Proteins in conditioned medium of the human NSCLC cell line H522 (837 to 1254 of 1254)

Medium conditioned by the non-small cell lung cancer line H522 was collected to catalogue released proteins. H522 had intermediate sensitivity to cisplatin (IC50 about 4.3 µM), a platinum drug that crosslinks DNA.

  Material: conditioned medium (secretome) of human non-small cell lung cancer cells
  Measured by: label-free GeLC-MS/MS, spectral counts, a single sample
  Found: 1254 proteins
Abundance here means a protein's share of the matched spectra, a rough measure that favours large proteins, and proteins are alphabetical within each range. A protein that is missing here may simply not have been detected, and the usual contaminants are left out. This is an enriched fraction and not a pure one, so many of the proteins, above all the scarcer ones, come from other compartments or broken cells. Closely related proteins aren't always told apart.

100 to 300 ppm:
gene_name	description	usual_location
ABCE1	ATP-binding cassette sub-family E member 1	cytoplasm and mitochondrion
ACAA2	3-ketoacyl-CoA thiolase, mitochondrial	mitochondrion
ACTL6A	Actin-like protein 6A	nucleus
ACY1	Aminoacylase-1	cytoplasm
ADAM17	Disintegrin and metalloproteinase domain-containing protein 17	cell membrane
ADAMTS7	A disintegrin and metalloproteinase with thrombospondin motifs 7	secreted and extracellular space
ADI1	Acireductone dioxygenase	cytoplasm and nucleus
ADPRS	ADP-ribosylhydrolase ARH3	nucleus and cytoplasm
AGA	N(4)-(beta-N-acetylglucosaminyl)-L-asparaginase	lysosome
AIDA	Axin interactor, dorsalization-associated protein	
AIMP2	Aminoacyl tRNA synthase complex-interacting multifunctional protein 2	cytoplasm and cytosol
AK6	Adenylate kinase isoenzyme 6	cytoplasm and nucleus
AKR7A2	Aflatoxin B1 aldehyde reductase member 2	mitochondrion and Golgi
ALDOC	Fructose-bisphosphate aldolase C	
ANG	Angiogenin	secreted and nucleus
ANGPTL4	Angiopoietin-related protein 4	secreted and extracellular space
ANKFY1	Rabankyrin-5	cytoplasm and endosome membrane
ANP32E	Acidic leucine-rich nuclear phosphoprotein 32 family member E	cytoplasm and nucleus
ANXA5	Annexin A5	
AP1B1	AP-1 complex subunit beta-1	Golgi and cytoplasmic vesicle
AP1S1	AP-1 complex subunit sigma-1A	Golgi and cytoplasmic vesicle membrane
AP2A2	AP-2 complex subunit alpha-2	cell membrane and membrane
AP2S1	AP-2 complex subunit sigma	cell membrane and membrane
APIP	Methylthioribulose-1-phosphate dehydratase	cytoplasm
APRT	Adenine phosphoribosyltransferase	cytoplasm
ARL3	ADP-ribosylation factor-like protein 3	Golgi and cytoplasm
ARPC1A	Actin-related protein 2/3 complex subunit 1A	cytoplasm and cytoskeleton
ARPC5	Actin-related protein 2/3 complex subunit 5	cytoplasm and cytoskeleton
ARPC5L	Actin-related protein 2/3 complex subunit 5-like protein	cytoplasm and cytoskeleton
ASF1A	Histone chaperone ASF1A	nucleus and chromosome
ASNS	Asparagine synthetase [glutamine-hydrolyzing]	
ATP6V1B2	V-type proton ATPase subunit B, brain isoform	apical cell membrane and melanosome
ATP6V1C1	V-type proton ATPase subunit C 1	cytoplasmic vesicle and secretory vesicle
ATP6V1G1	V-type proton ATPase subunit G 1	apical cell membrane
B4GALT1	Beta-1,4-galactosyltransferase 1	Golgi and cell membrane
BAG2	BAG family molecular chaperone regulator 2	
BCAM	Basal cell adhesion molecule	cell membrane
BOLA2	BolA-like protein 2	cytoplasm and nucleus
BPHL	Serine hydrolase BPHL	mitochondrion
BROX	BRO1 domain-containing protein BROX	nucleus
BTF3L4	Transcription factor BTF3 homolog 4	
BUD31	Protein BUD31 homolog	nucleus
BZW2	eIF5-mimic protein 1	cytoplasm
C11orf54	Ester hydrolase C11orf54	nucleus and cytoplasm
C11orf68	UPF0696 protein C11orf68	
CAPN1	Calpain-1 catalytic subunit	cytoplasm and cell membrane
CAPNS1	Calpain small subunit 1	cytoplasm and cell membrane
CAPZA2	F-actin-capping protein subunit alpha-2	
CARHSP1	Calcium-regulated heat-stable protein 1	cytoplasm and p-body
CAT	Catalase	peroxisome
CBX5	Chromobox protein homolog 5	nucleus and chromosome
CCDC25	Coiled-coil domain-containing protein 25	cell membrane and endomembrane system
CCDC43	Coiled-coil domain-containing protein 43	
CCDC6	Coiled-coil domain-containing protein 6	cytoplasm and cytoskeleton
CCN2	CCN family member 2	secreted and extracellular space
CD59	CD59 glycoprotein	cell membrane and secreted
CDC42	Cell division control protein 42 homolog	cell membrane and cytoplasm
CDK1	Cyclin-dependent kinase 1	nucleus and cytoplasm
CDK5	Cyclin-dependent kinase 5	cytoplasm and nucleus
CDKN2A	Cyclin-dependent kinase inhibitor 2A	cytoplasm and nucleus
CFAP20	Cilia- and flagella-associated protein 20	nucleus and cytoplasm
CHCHD2	Coiled-coil-helix-coiled-coil-helix domain-containing protein 2	nucleus and mitochondrion
CHMP1A	Charged multivesicular body protein 1a	cytoplasm and endosome membrane
CHMP4B	Charged multivesicular body protein 4b	cytoplasm and cytosol
CIAO1	Probable cytosolic iron-sulfur protein assembly protein CIAO1	cytoplasm
CIRBP	Cold-inducible RNA-binding protein	nucleus and nucleoplasm
CLSTN3	Calsyntenin-3	postsynaptic cell membrane and endoplasmic reticulum
CLTB	Clathrin light chain B	cytoplasmic vesicle membrane and membrane
CNN3	Calponin-3	
CNP	2',3'-cyclic-nucleotide 3'-phosphodiesterase	membrane and melanosome
CNPY2	Protein canopy homolog 2	endoplasmic reticulum
COL6A2	Collagen alpha-2(VI) chain	secreted and extracellular space
COPS3	COP9 signalosome complex subunit 3	cytoplasm and nucleus
COPS7B	COP9 signalosome complex subunit 7b	cytoplasm and nucleus
COPS8	COP9 signalosome complex subunit 8	cytoplasm and nucleus
COPZ1	Coatomer subunit zeta-1	cytoplasm and Golgi
CORO1A	Coronin-1A	cytoplasm and cytoskeleton
CORO1B	Coronin-1B	cytoplasm and cytoskeleton
COX5A	Cytochrome c oxidase subunit 5A, mitochondrial	mitochondrion
COX5B	Cytochrome c oxidase subunit 5B, mitochondrial	mitochondrion
CRKL	Crk-like protein	
CRTAP	Cartilage-associated protein	secreted and extracellular space
CS	Citrate synthase, mitochondrial	mitochondrion
CSNK2B	Casein kinase II subunit beta	nucleus
CSPG4	Chondroitin sulfate proteoglycan 4	cell membrane and apical cell membrane
CTSL	Procathepsin L	lysosome and apical cell membrane
CUTA	Protein CutA	
CZIB	CXXC motif containing zinc binding protein	
DCUN1D1	DCN1-like protein 1	nucleus and cytoplasm
DDX1	ATP-dependent RNA helicase DDX1	nucleus and cytoplasm
DDX17	Probable ATP-dependent RNA helicase DDX17	nucleus and nucleolus
DDX42	ATP-dependent RNA helicase DDX42	cytoplasm and nucleus
DDX6	Probable ATP-dependent RNA helicase DDX6	cytoplasm and p-body
DENR	Density-regulated protein	cytoplasm
DHFR	Dihydrofolate reductase	mitochondrion and cytoplasm
DIP2B	Disco-interacting protein 2 homolog B	cell projection and dendrite
DKC1	H/ACA ribonucleoprotein complex subunit DKC1	nucleus and nucleolus
DNAJB1	DnaJ homolog subfamily B member 1	cytoplasm and nucleus
DNAJC8	DnaJ homolog subfamily C member 8	nucleus
DNMT1	DNA (cytosine-5)-methyltransferase 1	nucleus
DNPEP	Aspartyl aminopeptidase	cytoplasm
DOHH	Deoxyhypusine hydroxylase	
DPCD	Protein DPCD	
DRG1	Developmentally-regulated GTP-binding protein 1	nucleus and cytoplasm
DTD1	D-aminoacyl-tRNA deacylase 1	nucleus and cytoplasm
DYNC1I2	Cytoplasmic dynein 1 intermediate chain 2	cytoplasm and cytoskeleton
DYNLL1	Dynein light chain 1, cytoplasmic	cytoplasm and cytoskeleton
ECHDC1	Ethylmalonyl-CoA decarboxylase	cytoplasm and cytosol
ECPAS	Proteasome adapter and scaffold protein ECM29	endoplasmic reticulum and endosome
EDF1	Endothelial differentiation-related factor 1	cytoplasm and nucleus
EEF1A2	Elongation factor 1-alpha 2	endoplasmic reticulum
EEF1E1	Eukaryotic translation elongation factor 1 epsilon-1	cytoplasm and cytosol
EIF2B2	Translation initiation factor eIF2B subunit beta	cytoplasm and cytosol
EIF2S2	Eukaryotic translation initiation factor 2 subunit 2	cytoplasm and cytosol
EIF3J	Eukaryotic translation initiation factor 3 subunit J	cytoplasm
EIF3K	Eukaryotic translation initiation factor 3 subunit K	nucleus and cytoplasm
EIF4A2	Eukaryotic initiation factor 4A-II	
EIF4E	Eukaryotic translation initiation factor 4E	cytoplasm and p-body
ELOB	Elongin-B	nucleus
ELOC	Elongin-C	nucleus
ENOPH1	Enolase-phosphatase E1	cytoplasm and nucleus
ENSA	Alpha-endosulfine	cytoplasm
EPHA2	Ephrin type-A receptor 2	cell membrane and cell projection
ERAP1	Endoplasmic reticulum aminopeptidase 1	endoplasmic reticulum
ERBB4	Receptor tyrosine-protein kinase erbB-4	cell membrane and nucleus
ESD	S-formylglutathione hydrolase	cytoplasm and cytoplasmic vesicle
ETFB	Electron transfer flavoprotein subunit beta	mitochondrion
EWSR1	RNA-binding protein EWS	nucleus and cytoplasm
EXOSC2	Exosome complex component RRP4	cytoplasm and nucleus
EXT1	Exostosin-1	Golgi and endoplasmic reticulum
FAM136A	Protein FAM136A	
FARSA	Phenylalanine--tRNA ligase alpha subunit	cytoplasm
FBXO2	F-box only protein 2	cytoplasm and microsome membrane
FKBP10	Peptidyl-prolyl cis-trans isomerase FKBP10	endoplasmic reticulum
FKBP2	Peptidyl-prolyl cis-trans isomerase FKBP2	endoplasmic reticulum
FLII	Protein flightless-1 homolog	nucleus and cytoplasm
FN1	Fibronectin	secreted and extracellular space
FN3K	Fructosamine-3-kinase	
FNTA	Protein farnesyltransferase/geranylgeranyltransferase type-1 subunit alpha	
G3BP2	Ras GTPase-activating protein-binding protein 2	cytoplasm and stress granule
GABARAP	Gamma-aminobutyric acid receptor-associated protein	cytoplasmic vesicle and autophagosome membrane
GABARAPL2	Gamma-aminobutyric acid receptor-associated protein-like 2	cytoplasmic vesicle and autophagosome
GALNS	N-acetylgalactosamine-6-sulfatase	lysosome
GAMT	Guanidinoacetate N-methyltransferase	
GATD1	Glutamine amidotransferase-like class 1 domain-containing protein 1	secreted and early endosome
GCLM	Glutamate--cysteine ligase regulatory subunit	
GCN1	Stalled ribosome sensor GCN1	cytoplasm
GDF11	Growth/differentiation factor 11	secreted
GFUS	GDP-L-fucose synthase	
GLRX5	Glutaredoxin-related protein 5, mitochondrial	mitochondrion
GMPR2	GMP reductase 2	
GNAI2	Guanine nucleotide-binding protein G(i) subunit alpha-2	cytoplasm and cytoskeleton
GNPDA2	Glucosamine-6-phosphate deaminase 2	cytoplasm
GNPNAT1	Glucosamine 6-phosphate N-acetyltransferase	Golgi and endosome membrane
GPX1	Glutathione peroxidase 1	cytoplasm and mitochondrion
GRWD1	Glutamate-rich WD repeat-containing protein 1	nucleus and nucleolus
GSPT1	Eukaryotic peptide chain release factor GTP-binding subunit ERF3A	
GSTM3	Glutathione S-transferase Mu 3	cytoplasm
GTF2I	General transcription factor II-I	cytoplasm and nucleus
GUK1	Guanylate kinase	photoreceptor inner segment and cytoplasm
H1-5	Histone H1.5	nucleus and chromosome
H2AZ2	Histone H2A.V	nucleus and chromosome
HADH	Hydroxyacyl-coenzyme A dehydrogenase, mitochondrial	mitochondrion
HAT1	Histone acetyltransferase type B catalytic subunit	nucleus and mitochondrion
HCFC1	Host cell factor 1	cytoplasm and nucleus
HDDC2	5'-deoxynucleotidase HDDC2	
HEBP2	Heme-binding protein 2	cytoplasm and mitochondrion
HEXA	Beta-hexosaminidase subunit alpha	lysosome
HEXIM1	Protein HEXIM1	nucleus and cytoplasm
HIBADH	3-hydroxyisobutyrate dehydrogenase, mitochondrial	mitochondrion
HIKESHI	Protein Hikeshi	cytoplasm and cytosol
HINT1	Adenosine 5'-monophosphoramidase HINT1	cytoplasm and nucleus
HK1	Hexokinase-1	mitochondrion and cytoplasm
HMBS	Porphobilinogen deaminase	cytoplasm and cytosol
HMGN1	Non-histone chromosomal protein HMG-14	nucleus and cytoplasm
HMGN2	Non-histone chromosomal protein HMG-17	nucleus and cytoplasm
HNRNPU	Heterogeneous nuclear ribonucleoprotein U	nucleus and chromosome
HSD17B4	Peroxisomal multifunctional enzyme type 2	peroxisome
HSPBP1	Hsp70-binding protein 1	
HTRA1	Serine protease HTRA1	cell membrane and secreted
IAH1	Isoamyl acetate-hydrolyzing esterase 1 homolog	
IFI30	Gamma-interferon-inducible lysosomal thiol reductase	secreted and lysosome
IFIH1	Interferon-induced helicase C domain-containing protein 1	cytoplasm and nucleus
IFT25	Intraflagellar transport protein 25 homolog	cell projection and cilium
IGBP1	Immunoglobulin-binding protein 1	cytoplasm
IGSF8	Immunoglobulin superfamily member 8	cell membrane
IPO4	Importin-4	cytoplasm and nucleus
ISG15	Ubiquitin-like protein ISG15	cytoplasm and secreted
ITGB1	Integrin beta-1	cell membrane and cell projection
JPT2	Jupiter microtubule associated homolog 2	cytoplasm and nucleus
KIAA0319L	Dyslexia-associated protein KIAA0319-like protein	cytoplasmic granule membrane and Golgi
KYAT3	Kynurenine--oxoglutarate transaminase 3	
LANCL1	Glutathione S-transferase LANCL1	cytoplasm and cell membrane
LARP1	La-related protein 1	cytoplasm and cytoplasmic granule
LIN7C	Protein lin-7 homolog C	cell membrane and basolateral cell membrane
LNPEP	Leucyl-cystinyl aminopeptidase	cell membrane and secreted
LRRC20	Leucine-rich repeat-containing protein 20	
LRRC47	Leucine-rich repeat-containing protein 47	
LSM12	Protein LSM12	cytoplasm
LSR	Lipolysis-stimulated lipoprotein receptor	cell membrane and cell junction
LYPLA1	Acyl-protein thioesterase 1	cytoplasm and cell membrane
LYPLA2	Acyl-protein thioesterase 2	cytoplasm
LYPLAL1	Lysophospholipase-like protein 1	cytoplasm and cytosol
LZIC	Protein LZIC	
MAD2L1	Mitotic spindle assembly checkpoint protein MAD2A	nucleus and chromosome
MANEAL	Glycoprotein endo-alpha-1,2-mannosidase-like protein	Golgi
MAP1LC3B	Microtubule-associated protein 1 light chain 3 beta	cytoplasmic vesicle and autophagosome membrane
MAPK1	Mitogen-activated protein kinase 1	cytoplasm and cytoskeleton
MAPK14	Mitogen-activated protein kinase 14	cytoplasm and nucleus
MAPT	Microtubule-associated protein tau	cytoplasm and cytosol
MARCKSL1	MARCKS-related protein	cytoplasm and cytoskeleton
MARS1	Methionine--tRNA ligase, cytoplasmic	cytoplasm and cytosol
MATR3	Matrin-3	nucleus
MCM5	DNA replication licensing factor MCM5	nucleus and chromosome
ME2	NAD-dependent malic enzyme, mitochondrial	mitochondrion
METAP1	Methionine aminopeptidase 1	cytoplasm
METAP2	Methionine aminopeptidase 2	cytoplasm
MICB	MHC class I polypeptide-related sequence B	cell membrane
MIX23	Protein MIX23	
MRPL12	Large ribosomal subunit protein bL12m	mitochondrion
MTHFD1	C-1-tetrahydrofolate synthase, cytoplasmic	cytoplasm
MYDGF	Myeloid-derived growth factor	secreted and endoplasmic reticulum
NAA20	N-alpha-acetyltransferase 20	cytoplasm and nucleus
NAA50	N-alpha-acetyltransferase 50	cytoplasm and nucleus
NAE1	NEDD8-activating enzyme E1 regulatory subunit	cell membrane
NCBP2	Nuclear cap-binding protein subunit 2	nucleus and cytoplasm
NDUFA8	NADH dehydrogenase [ubiquinone] 1 alpha subcomplex subunit 8	mitochondrion
NEBL	Nebulette	cytoplasm
NENF	Neudesin	secreted and extracellular space
NHERF1	Na(+)/H(+) exchange regulatory cofactor NHE-RF1	cytoplasm and apical cell membrane
NICOL1	NELL2-interacting cell ontogeny regulator 1	secreted and cytoplasm
NIT1	Deaminated glutathione amidase	mitochondrion and cytoplasm
NLE1	Notchless protein homolog 1	nucleus and nucleolus
NOLC1	Nucleolar and coiled-body phosphoprotein 1	nucleus and nucleolus
NPLOC4	Nuclear protein localization protein 4 homolog	cytoplasm and cytosol
NPTX2	Neuronal pentraxin-2	secreted
NRG1	Pro-neuregulin-1, membrane-bound isoform	cell membrane and secreted
NSUN2	RNA cytosine C(5)-methyltransferase NSUN2	nucleus and nucleolus
NT5C2	Cytosolic purine 5'-nucleotidase	cytoplasm and cytosol
NUCKS1	Nuclear ubiquitous casein and cyclin-dependent kinase substrate 1	nucleus and chromosome
NUDCD1	NudC domain-containing protein 1	cytoplasm and nucleus
NUDCD2	NudC domain-containing protein 2	chromosome and centromere
NUDT2	Bis(5'-nucleosyl)-tetraphosphatase [asymmetrical]	
NUDT3	Diphosphoinositol polyphosphate phosphohydrolase 1	cytoplasm and nucleus
NUTF2	Nuclear transport factor 2	cytoplasm and cytosol
NXN	Nucleoredoxin	cytoplasm and cytosol
OAF	Out at first protein homolog	
OAT	Ornithine aminotransferase, mitochondrial	mitochondrion
OGA	Protein O-GlcNAcase	nucleus and cytoplasm
OLFM1	Noelin	secreted and synapse
PAAF1	Proteasomal ATPase-associated factor 1	
PAK2	Serine/threonine-protein kinase PAK 2	cytoplasm and nucleus
PBK	Lymphokine-activated killer T-cell-originated protein kinase	
PCBD1	Pterin-4-alpha-carbinolamine dehydratase	cytoplasm and nucleus
PCDHB5	Protocadherin beta-5	cell membrane
PCOLCE2	Procollagen C-endopeptidase enhancer 2	secreted
PDCD10	Programmed cell death protein 10	cytoplasm and Golgi
PDCL3	Phosducin-like protein 3	cytoplasm and perinuclear region
PDXP	Chronophin	cytoplasm and cytosol
PFDN1	Prefoldin subunit 1	
PFDN4	Prefoldin subunit 4	nucleus and cytoplasm
PFDN6	Prefoldin subunit 6	
PFKL	ATP-dependent 6-phosphofructokinase, liver type	cytoplasm
PGM2	Phosphopentomutase	cytoplasm and cytosol
PHPT1	14 kDa phosphohistidine phosphatase	cytoplasm
PIN4	Peptidyl-prolyl cis-trans isomerase NIMA-interacting 4	nucleus and nucleolus
PITHD1	PITH domain-containing protein 1	cytoplasm
PITPNA	Phosphatidylinositol transfer protein alpha isoform	cytoplasm and nucleus
PITRM1	Presequence protease, mitochondrial	mitochondrion
PLCB3	1-phosphatidylinositol 4,5-bisphosphate phosphodiesterase beta-3	cytoplasm and membrane
PLPBP	Pyridoxal phosphate homeostasis protein	
POLE3	DNA polymerase epsilon subunit 3	nucleus
POLR2E	DNA-directed RNA polymerases I, II, and III subunit RPABC1	nucleus and nucleolus
POLR2G	DNA-directed RNA polymerase II subunit RPB7	nucleus
PPAT	Amidophosphoribosyltransferase	
PPIC	Peptidyl-prolyl cis-trans isomerase C	cytoplasm
PPIF	Peptidyl-prolyl cis-trans isomerase F, mitochondrial	mitochondrion
PPIH	Peptidyl-prolyl cis-trans isomerase H	nucleus and cytoplasm
PPP1CB	Serine/threonine-protein phosphatase PP1-beta catalytic subunit	cytoplasm and nucleus
PPP1CC	Serine/threonine-protein phosphatase PP1-gamma catalytic subunit	cytoplasm and nucleus
PPP1R2	Protein phosphatase inhibitor 2	
PPP1R7	Protein phosphatase 1 regulatory subunit 7	nucleus
PPP2R2A	Serine/threonine-protein phosphatase 2A 55 kDa regulatory subunit B alpha isoform	
PPP2R5D	Serine/threonine-protein phosphatase 2A 56 kDa regulatory subunit delta isoform	cytoplasm and nucleus
PPP4C	Serine/threonine-protein phosphatase 4 catalytic subunit	cytoplasm and nucleus
PPP4R3A	Serine/threonine-protein phosphatase 4 regulatory subunit 3A	cytoplasm and cytoskeleton
PPP6C	Serine/threonine-protein phosphatase 6 catalytic subunit	mitochondrion and cytoplasm
PRKACA	cAMP-dependent protein kinase catalytic subunit alpha	cytoplasm and cell membrane
PRKAR1A	cAMP-dependent protein kinase type I-alpha regulatory subunit	cell membrane
PRNP	Major prion protein	cell membrane and Golgi
PRPSAP1	Phosphoribosyl pyrophosphate synthase-associated protein 1	
PSMD14	26S proteasome non-ATPase regulatory subunit 14	
PSMD4	26S proteasome non-ATPase regulatory subunit 4	
PSMD8	26S proteasome non-ATPase regulatory subunit 8	
PSMF1	Proteasome inhibitor PI31 subunit	cytoplasm and endoplasmic reticulum
PSMG1	Proteasome assembly chaperone 1	cytoplasm and endoplasmic reticulum
PSMG2	Proteasome assembly chaperone 2	nucleus
PTMS	Parathymosin	
PURA	Transcriptional activator protein Pur-alpha	nucleus
PWP1	Periodic tryptophan protein 1 homolog	nucleus and nucleolus
PYCR3	Pyrroline-5-carboxylate reductase 3	cytoplasm
QDPR	Dihydropteridine reductase	
QSOX2	Sulfhydryl oxidase 2	membrane and secreted
RAB10	Ras-related protein Rab-10	cytoplasmic vesicle membrane and Golgi
RAB1A	Ras-related protein Rab-1A	Golgi and endoplasmic reticulum
RAB2A	Ras-related protein Rab-2A	endoplasmic reticulum and melanosome
RAB6A	Ras-related protein Rab-6A	Golgi and cytoplasmic vesicle
RABGGTB	Geranylgeranyl transferase type-2 subunit beta	
RAD50	DNA repair protein RAD50	nucleus and chromosome
RAE1	mRNA export factor RAE1	cytoplasm and nucleus
RANGAP1	Ran GTPase-activating protein 1	cytoplasm and nucleus
RAP1B	Ras-related protein Rap-1b	cell membrane and cytoplasm
RBBP9	Serine hydrolase RBBP9	
RBM4	RNA-binding protein 4	nucleus and nucleolus
RBX1	E3 ubiquitin-protein ligase RBX1	cytoplasm and nucleus
RCC1	Regulator of chromosome condensation	nucleus and chromosome
RCN1	Reticulocalbin-1	endoplasmic reticulum
REEP5	Receptor expression-enhancing protein 5	endoplasmic reticulum and sarcoplasmic reticulum membrane
REXO2	Oligoribonuclease, mitochondrial	mitochondrion and cytoplasm
RHOA	Transforming protein RhoA	cell membrane and cytoplasm
RIDA	2-iminobutanoate/2-iminopropanoate deaminase	cytoplasm and nucleus
RMDN1	Regulator of microtubule dynamics protein 1	cytoplasm and cytoskeleton
RNF213	E3 ubiquitin-protein ligase RNF213	cytoplasm and cytosol
RPA2	Replication protein A 32 kDa subunit	nucleus and pml body
RPE	Ribulose-phosphate 3-epimerase	
RPIA	Ribose-5-phosphate isomerase	
RPL10	Large ribosomal subunit protein uL16	cytoplasm
RPL11	Large ribosomal subunit protein uL5	nucleus and nucleolus
RPL19	Large ribosomal subunit protein eL19	cytoplasm
RPL23	Large ribosomal subunit protein uL14	cytoplasm
RPL30	Large ribosomal subunit protein eL30	cytoplasm
RPRD1B	Regulation of nuclear pre-mRNA domain-containing protein 1B	nucleus
RPS10	Small ribosomal subunit protein eS10	cytoplasm and nucleus
RPS13	Small ribosomal subunit protein uS15	cytoplasm and nucleus
RPS23	Small ribosomal subunit protein uS12	cytoplasm and cytosol
RPS25	Small ribosomal subunit protein eS25	cytoplasm
RPS27	Small ribosomal subunit protein eS27	cytoplasm and nucleus
RPS28	Small ribosomal subunit protein eS28	cytoplasm and cytosol
RPS3A	Small ribosomal subunit protein eS1	cytoplasm and nucleus
RPS7	Small ribosomal subunit protein eS7	cytoplasm and cytoskeleton
RPS8	Small ribosomal subunit protein eS8	cytoplasm and membrane
RSU1	Ras suppressor protein 1	
RTCB	RNA-splicing ligase RtcB homolog	nucleus and cytoplasm
SCP2	Sterol carrier protein 2	peroxisome and cytoplasm
SCRN1	Secernin-1	cytoplasm
SEC22B	Vesicle-trafficking protein SEC22b	endoplasmic reticulum and Golgi
SELENOH	Selenoprotein H	
SEPTIN6	Septin-6	cytoplasm and cytoskeleton
SEPTIN9	Septin-9	cytoplasm and cytoskeleton
SF3B6	Splicing factor 3B subunit 6	nucleus
SFRP4	Secreted frizzled-related protein 4	secreted
SGTA	Small glutamine-rich tetratricopeptide repeat-containing protein alpha	cytoplasm and nucleus
SH3BGRL	Adapter SH3BGRL	cytoplasm and cytosol
SMAP	Small acidic protein	
SMARCC2	SWI/SNF complex subunit SMARCC2	nucleus
SMNDC1	Survival of motor neuron-related-splicing factor 30	nucleus and cajal body
SNAPIN	SNARE-associated protein Snapin	membrane and cytoplasm
SNRPB2	U2 small nuclear ribonucleoprotein B''	nucleus
SNRPC	U1 small nuclear ribonucleoprotein C	nucleus
SNRPD1	Small nuclear ribonucleoprotein Sm D1	cytoplasm and cytosol
SNRPE	Small nuclear ribonucleoprotein E	cytoplasm and cytosol
SNRPF	Small nuclear ribonucleoprotein F	cytoplasm and cytosol
SNU13	NHP2-like protein 1	nucleus and nucleolus
SRP9	Signal recognition particle 9 kDa protein	cytoplasm
SRSF1	Serine/arginine-rich splicing factor 1	cytoplasm and nucleus
SRSF3	Serine/arginine-rich splicing factor 3	nucleus and cytoplasm
SSBP1	Single-stranded DNA-binding protein, mitochondrial	mitochondrion
SSU72	RNA polymerase II subunit A C-terminal domain phosphatase SSU72	nucleus and cytoplasm
SUCLG2	Succinate--CoA ligase [GDP-forming] subunit beta, mitochondrial	mitochondrion
SUGT1	Protein SGT1 homolog	cytoplasm and nucleus
SUPT5H	Transcription elongation factor SPT5	nucleus
SYMPK	Symplekin	cytoplasm and cytoskeleton
SYNGR2	Synaptogyrin-2	cytoplasmic vesicle membrane and cytoplasmic vesicle
TARDBP	TAR DNA-binding protein 43	nucleus and cytoplasm
TFG	Protein TFG	endoplasmic reticulum
THOC3	THO complex subunit 3	nucleus
THUMPD1	THUMP domain-containing protein 1	
TIMM13	Mitochondrial import inner membrane translocase subunit Tim13	mitochondrion
TIMM8A	Mitochondrial import inner membrane translocase subunit Tim8 A	mitochondrion
TNFRSF12A	Tumor necrosis factor receptor superfamily member 12A	membrane
TNPO3	Transportin-3	nucleus and cytoplasm
TOLLIP	Toll-interacting protein	cytoplasm and endosome
TOR1B	Torsin-1B	endoplasmic reticulum and nucleus
TP53BP1	TP53-binding protein 1	nucleus and chromosome
TPMT	Thiopurine S-methyltransferase	cytoplasm
TRIR	Telomerase RNA component interacting RNase	
TRMT112	Multifunctional methyltransferase subunit TRM112-like protein	nucleus and nucleoplasm
TTN	Titin	cytoplasm and nucleus
TUBA1A	Tubulin alpha-1A chain	cytoplasm and cytoskeleton
TUBA1C	Tubulin alpha-1C chain	cytoplasm and cytoskeleton
TUBB8	Tubulin beta-8 chain	cytoplasm and cytoskeleton
TWF1	Twinfilin-1	cytoplasm and cytoskeleton
TWSG1	Twisted gastrulation protein homolog 1	secreted
TXLNA	Alpha-taxilin	
TXNDC12	Thioredoxin domain-containing protein 12	endoplasmic reticulum
TXNDC17	Thioredoxin domain-containing protein 17	cytoplasm
TXNL4A	Thioredoxin-like protein 4A	nucleus
U2AF1	Splicing factor U2AF 35 kDa subunit	nucleus
U2AF2	Splicing factor U2AF 65 kDa subunit	nucleus
UBAP2L	Ubiquitin-associated protein 2-like	nucleus and chromosome
UBE2D3	Ubiquitin-conjugating enzyme E2 D3	cell membrane and endosome membrane
UBE2M	NEDD8-conjugating enzyme Ubc12	
UBE2S	Ubiquitin-conjugating enzyme E2 S	
UBE2V2	Ubiquitin-conjugating enzyme E2 variant 2	
UBE2Z	Ubiquitin-conjugating enzyme E2 Z	cytoplasm and nucleus
UBLCP1	Ubiquitin-like domain-containing CTD phosphatase 1	nucleus
UCHL3	Ubiquitin carboxyl-terminal hydrolase isozyme L3	cytoplasm
USP39	Ubiquitin carboxyl-terminal hydrolase 39	nucleus
USP7	Ubiquitin carboxyl-terminal hydrolase 7	nucleus and cytoplasm
UXS1	UDP-glucuronic acid decarboxylase 1	Golgi
VAPA	Vesicle-associated membrane protein-associated protein A	endoplasmic reticulum and cell membrane
VASN	Vasorin	membrane and secreted
VTA1	Vacuolar protein sorting-associated protein VTA1 homolog	cytoplasm and endosome membrane
WDR55	WD repeat-containing protein 55	nucleus and nucleolus
XPOT	Exportin-T	nucleus and cytoplasm
ZNF207	BUB3-interacting and GLEBS motif-containing protein ZNF207	nucleus and chromosome
ZNRD2	Protein ZNRD2	cytoplasm
ZPR1	Zinc finger protein ZPR1	nucleus and nucleolus